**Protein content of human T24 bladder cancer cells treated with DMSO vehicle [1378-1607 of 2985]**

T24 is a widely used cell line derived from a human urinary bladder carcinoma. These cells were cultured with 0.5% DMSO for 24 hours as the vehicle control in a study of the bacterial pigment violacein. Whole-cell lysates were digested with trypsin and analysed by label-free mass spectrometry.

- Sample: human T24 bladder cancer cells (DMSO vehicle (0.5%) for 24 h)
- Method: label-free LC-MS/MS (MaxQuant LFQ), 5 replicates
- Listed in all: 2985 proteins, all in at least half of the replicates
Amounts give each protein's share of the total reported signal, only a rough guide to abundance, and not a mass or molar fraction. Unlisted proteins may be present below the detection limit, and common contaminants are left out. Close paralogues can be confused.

| rank | symbol | name | abundance (ppm) |
| --- | --- | --- | --- |
| 1378 | DIS3 | Exosome complex exonuclease RRP44 | 65 |
| 1379 | ACADSB | Short/branched chain specific acyl-CoA dehydrogenase, mitochondrial | 65 |
| 1380 | COPS6 | COP9 signalosome complex subunit 6 | 65 |
| 1381 | ANXA8L1/ANXA8 | Annexin A8-like protein 1 | 65 |
| 1382 | TBCB | Tubulin-folding cofactor B | 65 |
| 1383 | IQGAP3 | Ras GTPase-activating-like protein IQGAP3 | 65 |
| 1384 | NDRG3 | Protein NDRG3 | 65 |
| 1385 | CARM1 | Histone-arginine methyltransferase CARM1 | 65 |
| 1386 | ITPR3 | Inositol 1,4,5-trisphosphate-gated calcium channel ITPR3 | 65 |
| 1387 | LUC7L3 | Luc7-like protein 3 | 65 |
| 1388 | AKR7A2 | Aflatoxin B1 aldehyde reductase member 2 | 65 |
| 1389 | CPSF3 | Cleavage and polyadenylation specificity factor subunit 3 | 65 |
| 1390 | HMOX1 | Heme oxygenase 1 | 64 |
| 1391 | NDUFA5 | NADH dehydrogenase [ubiquinone] 1 alpha subcomplex subunit 5 | 64 |
| 1392 | TOMM20 | Mitochondrial import receptor subunit TOM20 homolog | 64 |
| 1393 | IPO4 | Importin-4 | 64 |
| 1394 | USO1 | General vesicular transport factor p115 | 64 |
| 1395 | EIF1/EIF1B | Eukaryotic translation initiation factor 1 | 64 |
| 1396 | PROCR | Endothelial protein C receptor | 63 |
| 1397 | ZC3H15 | Zinc finger CCCH domain-containing protein 15 | 63 |
| 1398 | POLR2B | DNA-directed RNA polymerase II subunit RPB2 | 63 |
| 1399 | TRMT6 | tRNA (adenine(58)-N(1))-methyltransferase non-catalytic subunit TRM6 | 63 |
| 1400 | PPP1R7 | Protein phosphatase 1 regulatory subunit 7 | 63 |
| 1401 | CHMP4B | Charged multivesicular body protein 4b | 63 |
| 1402 | VAMP8 | Vesicle-associated membrane protein 8 | 63 |
| 1403 | PPT1 | Palmitoyl-protein thioesterase 1 | 63 |
| 1404 | PSMB8 | Proteasome subunit beta type-8 | 63 |
| 1405 | APOL2 | Apolipoprotein L2 | 63 |
| 1406 | BOLA2 | BolA-like protein 2 | 63 |
| 1407 | NUCB1 | Nucleobindin-1 | 62 |
| 1408 | RAB35 | Ras-related protein Rab-35 | 62 |
| 1409 | SEC62 | Translocation protein SEC62 | 62 |
| 1410 | CAB39 | Calcium-binding protein 39 | 62 |
| 1411 | HINT2 | Adenosine 5'-monophosphoramidase HINT2 | 62 |
| 1412 | ATAD3B | ATPase family AAA domain-containing protein 3B | 62 |
| 1413 | AP1M1 | AP-1 complex subunit mu-1 | 62 |
| 1414 | MYG1 | MYG1 exonuclease | 62 |
| 1415 | SUMO1/SUMO1P1 | Small ubiquitin-related modifier 1 | 62 |
| 1416 | AP1B1 | AP-1 complex subunit beta-1 | 62 |
| 1417 | LIN7C/LIN7A | Protein lin-7 homolog C | 62 |
| 1418 | THOC3 | THO complex subunit 3 | 62 |
| 1419 | ABHD10 | Palmitoyl-protein thioesterase ABHD10, mitochondrial | 61 |
| 1420 | UBQLN1 | Ubiquilin-1 | 61 |
| 1421 | PICALM | Phosphatidylinositol-binding clathrin assembly protein | 61 |
| 1422 | TPM2/TPM1 | Tropomyosin beta chain | 61 |
| 1423 | NELFB | Negative elongation factor B | 61 |
| 1424 | PML | Protein PML | 61 |
| 1425 | BRIX1 | Ribosome biogenesis protein BRX1 homolog | 61 |
| 1426 | SAE1 | SUMO-activating enzyme subunit 1 | 61 |
| 1427 | UBXN1 | UBX domain-containing protein 1 | 61 |
| 1428 | SNAP29 | Synaptosomal-associated protein 29 | 61 |
| 1429 | NDUFV2 | NADH dehydrogenase [ubiquinone] flavoprotein 2, mitochondrial | 61 |
| 1430 | HIBCH | 3-hydroxyisobutyryl-CoA hydrolase, mitochondrial | 61 |
| 1431 | YARS2 | Tyrosine--tRNA ligase, mitochondrial | 60 |
| 1432 | SRI | Sorcin | 60 |
| 1433 | TBL2 | Transducin beta-like protein 2 | 60 |
| 1434 | NIT2 | Omega-amidase NIT2 | 60 |
| 1435 | PFDN1 | Prefoldin subunit 1 | 60 |
| 1436 | HEXA | Beta-hexosaminidase subunit alpha | 60 |
| 1437 | VRK1 | Serine/threonine-protein kinase VRK1 | 60 |
| 1438 | MANF | Mesencephalic astrocyte-derived neurotrophic factor | 60 |
| 1439 | PRKAA1 | 5'-AMP-activated protein kinase catalytic subunit alpha-1 | 60 |
| 1440 | NUP88 | Nuclear pore complex protein Nup88 | 59 |
| 1441 | NAA10/NAA11 | N-alpha-acetyltransferase 10 | 59 |
| 1442 | MRPL23 | Large ribosomal subunit protein uL23m | 59 |
| 1443 | SRP54 | Signal recognition particle subunit SRP54 | 59 |
| 1444 | SCP2 | Sterol carrier protein 2 | 59 |
| 1445 | VAMP7 | Vesicle-associated membrane protein 7 | 59 |
| 1446 | OSBP | Oxysterol-binding protein 1 | 59 |
| 1447 | IK | Protein Red | 59 |
| 1448 | UCK2 | Uridine-cytidine kinase 2 | 59 |
| 1449 | TXNDC12 | Thioredoxin domain-containing protein 12 | 59 |
| 1450 | SYMPK | Symplekin | 59 |
| 1451 | COASY | Bifunctional coenzyme A synthase | 59 |
| 1452 | TBCD | Tubulin-specific chaperone D | 59 |
| 1453 | COX6C | Cytochrome c oxidase subunit 6C | 59 |
| 1454 | UBE2K | Ubiquitin-conjugating enzyme E2 K | 59 |
| 1455 | SPATS2L | SPATS2-like protein | 59 |
| 1456 | EDF1 | Endothelial differentiation-related factor 1 | 59 |
| 1457 | OXSR1 | Serine/threonine-protein kinase OSR1 | 58 |
| 1458 | PTGR1 | Prostaglandin reductase 1 | 58 |
| 1459 | AP2A2 | AP-2 complex subunit alpha-2 | 58 |
| 1460 | TST | Thiosulfate sulfurtransferase | 58 |
| 1461 | SNU13 | NHP2-like protein 1 | 58 |
| 1462 | SNX5 | Sorting nexin-5 | 58 |
| 1463 | RAP2C/RAP2B/RAP2A | Ras-related protein Rap-2c | 58 |
| 1464 | RAB18 | Ras-related protein Rab-18 | 58 |
| 1465 | PAPSS1 | Bifunctional 3'-phosphoadenosine 5'-phosphosulfate synthase 1 | 58 |
| 1466 | CTBP1 | C-terminal-binding protein 1 | 58 |
| 1467 | PPP6C | Serine/threonine-protein phosphatase 6 catalytic subunit | 58 |
| 1468 | MTX1 | Metaxin-1 | 58 |
| 1469 | NOC3L | Nucleolar complex protein 3 homolog | 58 |
| 1470 | TPX2 | Targeting protein for Xklp2 | 57 |
| 1471 | TM9SF3 | Transmembrane 9 superfamily member 3 | 57 |
| 1472 | RNF20 | E3 ubiquitin-protein ligase BRE1A | 57 |
| 1473 | NUP153 | Nuclear pore complex protein Nup153 | 57 |
| 1474 | FAM3C | Protein FAM3C | 57 |
| 1475 | ERAP1 | Endoplasmic reticulum aminopeptidase 1 | 57 |
| 1476 | ILKAP | Integrin-linked kinase-associated serine/threonine phosphatase 2C | 57 |
| 1477 | MGST1 | Microsomal glutathione S-transferase 1 | 57 |
| 1478 | UMPS | Uridine 5'-monophosphate synthase | 57 |
| 1479 | ELP1 | Elongator complex protein 1 | 57 |
| 1480 | VBP1 | Prefoldin subunit 3 | 56 |
| 1481 | MRPS17 | Small ribosomal subunit protein uS17m | 56 |
| 1482 | PLAA | Phospholipase A-2-activating protein | 56 |
| 1483 | LANCL1 | Glutathione S-transferase LANCL1 | 56 |
| 1484 | PTGES2 | Prostaglandin E synthase 2 | 56 |
| 1485 | MIX23 | Protein MIX23 | 56 |
| 1486 | UTP20 | Small subunit processome component 20 homolog | 56 |
| 1487 | BZW2 | eIF5-mimic protein 1 | 56 |
| 1488 | SLC25A22 | Mitochondrial glutamate carrier 1 | 56 |
| 1489 | ATP5MK | ATP synthase F(0) complex subunit k, mitochondrial | 56 |
| 1490 | TOR1A | Torsin-1A | 56 |
| 1491 | PCYT1A/PCYT1B | Choline-phosphate cytidylyltransferase A | 56 |
| 1492 | SLC38A2 | Sodium-coupled neutral amino acid symporter 2 | 56 |
| 1493 | PDCD6 | Programmed cell death protein 6 | 55 |
| 1494 | PDLIM5 | PDZ and LIM domain protein 5 | 55 |
| 1495 | FAM98A | Protein FAM98A | 55 |
| 1496 | CPD | Carboxypeptidase D | 55 |
| 1497 | GRSF1 | G-rich sequence factor 1 | 55 |
| 1498 | SMARCA1 | SWI/SNF-related matrix-associated actin-dependent regulator of chromatin subfamily A member 1 | 55 |
| 1499 | CFAP20 | Cilia- and flagella-associated protein 20 | 55 |
| 1500 | MOB1B/MOB1A | MOB kinase activator 1B | 55 |
| 1501 | GTF3C5 | General transcription factor 3C polypeptide 5 | 55 |
| 1502 | DIAPH3 | Protein diaphanous homolog 3 | 55 |
| 1503 | FAM98B | Protein FAM98B | 55 |
| 1504 | CCAR1 | Cell division cycle and apoptosis regulator protein 1 | 54 |
| 1505 | RFC2 | Replication factor C subunit 2 | 54 |
| 1506 | CRIP2 | Cysteine-rich protein 2 | 54 |
| 1507 | SNX6 | Sorting nexin-6 | 54 |
| 1508 | IMPA1 | Inositol monophosphatase 1 | 54 |
| 1509 | PPP1R18 | Phostensin | 54 |
| 1510 | UHRF1 | E3 ubiquitin-protein ligase UHRF1 | 54 |
| 1511 | MAGT1 | Dolichyl-diphosphooligosaccharide--protein glycosyltransferase subunit MAGT1 | 54 |
| 1512 | EXOSC9 | Exosome complex component RRP45 | 54 |
| 1513 | PSMG2 | Proteasome assembly chaperone 2 | 54 |
| 1514 | AASS | Alpha-aminoadipic semialdehyde synthase, mitochondrial | 54 |
| 1515 | GFUS | GDP-L-fucose synthase | 54 |
| 1516 | SCCPDH | Saccharopine dehydrogenase-like oxidoreductase | 54 |
| 1517 | EXOSC4 | Exosome complex component RRP41 | 54 |
| 1518 | CD63 | CD63 antigen | 54 |
| 1519 | PURA | Transcriptional activator protein Pur-alpha | 54 |
| 1520 | HIBADH | 3-hydroxyisobutyrate dehydrogenase, mitochondrial | 54 |
| 1521 | MCU | Calcium uniporter protein, mitochondrial | 54 |
| 1522 | BCAS2 | Pre-mRNA-splicing factor SPF27 | 54 |
| 1523 | ECH1 | Delta(3,5)-Delta(2,4)-dienoyl-CoA isomerase, mitochondrial | 54 |
| 1524 | ATP6V1B2 | V-type proton ATPase subunit B, brain isoform | 54 |
| 1525 | GNPDA1 | Glucosamine-6-phosphate deaminase 1 | 54 |
| 1526 | DNAJA3 | DnaJ homolog subfamily A member 3, mitochondrial | 53 |
| 1527 | NAGK | N-acetyl-D-glucosamine kinase | 53 |
| 1528 | TRRAP | Transformation/transcription domain-associated protein | 53 |
| 1529 | GEMIN5 | Gem-associated protein 5 | 53 |
| 1530 | UBA6 | Ubiquitin-like modifier-activating enzyme 6 | 53 |
| 1531 | HDGFL2 | Hepatoma-derived growth factor-related protein 2 | 53 |
| 1532 | NCKAP1 | Nck-associated protein 1 | 53 |
| 1533 | MRPS18B | Small ribosomal subunit protein mS40 | 53 |
| 1534 | SKIC8 | Superkiller complex protein 8 | 53 |
| 1535 | BOP1 | Ribosome biogenesis protein BOP1 | 53 |
| 1536 | SYPL1 | Synaptophysin-like protein 1 | 53 |
| 1537 | SPTLC2 | Serine palmitoyltransferase 2 | 53 |
| 1538 | SF3B6 | Splicing factor 3B subunit 6 | 53 |
| 1539 | LUZP1 | Leucine zipper protein 1 | 53 |
| 1540 | CDK2 | Cyclin-dependent kinase 2 | 53 |
| 1541 | OCIAD2 | OCIA domain-containing protein 2 | 53 |
| 1542 | UNC45A | Protein unc-45 homolog A | 53 |
| 1543 | PIGS | GPI-anchor transamidase component PIGS | 52 |
| 1544 | NDUFB5 | NADH dehydrogenase [ubiquinone] 1 beta subcomplex subunit 5, mitochondrial | 52 |
| 1545 | SRC | Proto-oncogene tyrosine-protein kinase Src | 52 |
| 1546 | KIF11 | Kinesin-like protein KIF11 | 52 |
| 1547 | PLPBP | Pyridoxal phosphate homeostasis protein | 52 |
| 1548 | SRSF10 | Serine/arginine-rich splicing factor 10 | 52 |
| 1549 | SPC24 | Kinetochore protein Spc24 | 52 |
| 1550 | PFDN5 | Prefoldin subunit 5 | 52 |
| 1551 | SF3B4 | Splicing factor 3B subunit 4 | 52 |
| 1552 | PAIP1 | Polyadenylate-binding protein-interacting protein 1 | 52 |
| 1553 | CBR3 | Carbonyl reductase [NADPH] 3 | 52 |
| 1554 | NUP62 | Nuclear pore glycoprotein p62 | 52 |
| 1555 | GOLGA4 | Golgin subfamily A member 4 | 52 |
| 1556 | SWAP70 | Switch-associated protein 70 | 52 |
| 1557 | BLMH | Bleomycin hydrolase | 51 |
| 1558 | DYNLRB1/DYNLRB2 | Dynein light chain roadblock-type 1 | 51 |
| 1559 | MRPL4 | Large ribosomal subunit protein uL4m | 51 |
| 1560 | MMGT1 | ER membrane protein complex subunit 5 | 51 |
| 1561 | CSTF2 | Cleavage stimulation factor subunit 2 | 51 |
| 1562 | SLK | STE20-like serine/threonine-protein kinase | 51 |
| 1563 | VPS45 | Vacuolar protein sorting-associated protein 45 | 51 |
| 1564 | CEBPZ | CCAAT/enhancer-binding protein zeta | 51 |
| 1565 | SCO1 | Protein SCO1 homolog, mitochondrial | 51 |
| 1566 | ZYX | Zyxin | 51 |
| 1567 | PCNP | PEST proteolytic signal-containing nuclear protein | 51 |
| 1568 | TRAPPC3 | Trafficking protein particle complex subunit 3 | 51 |
| 1569 | INTS1 | Integrator complex subunit 1 | 50 |
| 1570 | POGLUT3 | Protein O-glucosyltransferase 3 | 50 |
| 1571 | MRPS5 | Small ribosomal subunit protein uS5m | 50 |
| 1572 | FKBP8 | Peptidyl-prolyl cis-trans isomerase FKBP8 | 50 |
| 1573 | BCKDK | Branched-chain alpha-ketoacid dehydrogenase kinase | 50 |
| 1574 | AIMP2 | Aminoacyl tRNA synthase complex-interacting multifunctional protein 2 | 50 |
| 1575 | DDX51 | ATP-dependent RNA helicase DDX51 | 50 |
| 1576 | PCK2 | Phosphoenolpyruvate carboxykinase [GTP], mitochondrial | 50 |
| 1577 | MRPL13 | Large ribosomal subunit protein uL13m | 50 |
| 1578 | MRPL14 | Large ribosomal subunit protein uL14m | 50 |
| 1579 | OSBPL8 | Oxysterol-binding protein-related protein 8 | 50 |
| 1580 | DCXR | L-xylulose reductase | 50 |
| 1581 | GATD3 | Glutamine amidotransferase-like class 1 domain-containing protein 3, mitochondrial | 50 |
| 1582 | RFTN1 | Raftlin | 50 |
| 1583 | CNOT1 | CCR4-NOT transcription complex subunit 1 | 50 |
| 1584 | ARHGEF1 | Rho guanine nucleotide exchange factor 1 | 49 |
| 1585 | DDX19A/DDX19B | ATP-dependent RNA helicase DDX19A | 49 |
| 1586 | HELLS | Lymphoid-specific helicase | 49 |
| 1587 | SEC13 | Protein SEC13 homolog | 49 |
| 1588 | MRPL43 | Large ribosomal subunit protein mL43 | 49 |
| 1589 | CDC73 | Parafibromin | 49 |
| 1590 | P4HA2 | Prolyl 4-hydroxylase subunit alpha-2 | 49 |
| 1591 | TOP2B | DNA topoisomerase 2-beta | 48 |
| 1592 | RAD21 | Double-strand-break repair protein rad21 homolog | 48 |
| 1593 | ATL3 | Atlastin-3 | 48 |
| 1594 | DLG1 | Disks large homolog 1 | 48 |
| 1595 | SOAT1 | Sterol O-acyltransferase 1 | 48 |
| 1596 | PCBD1 | Pterin-4-alpha-carbinolamine dehydratase | 48 |
| 1597 | UQCR10 | Cytochrome b-c1 complex subunit 9 | 48 |
| 1598 | NPM3 | Nucleoplasmin-3 | 48 |
| 1599 | PBRM1 | Protein polybromo-1 | 47 |
| 1600 | HSPA14 | Heat shock 70 kDa protein 14 | 47 |
| 1601 | NCOR1 | Nuclear receptor corepressor 1 | 47 |
| 1602 | QSOX2 | Sulfhydryl oxidase 2 | 47 |
| 1603 | POLD1 | DNA polymerase delta catalytic subunit | 47 |
| 1604 | GNG12 | Guanine nucleotide-binding protein G(I)/G(S)/G(O) subunit gamma-12 | 47 |
| 1605 | METTL13 | eEF1A lysine and N-terminal methyltransferase | 47 |
| 1606 | CELF1 | CUGBP Elav-like family member 1 | 47 |
| 1607 | PFKL | ATP-dependent 6-phosphofructokinase, liver type | 47 |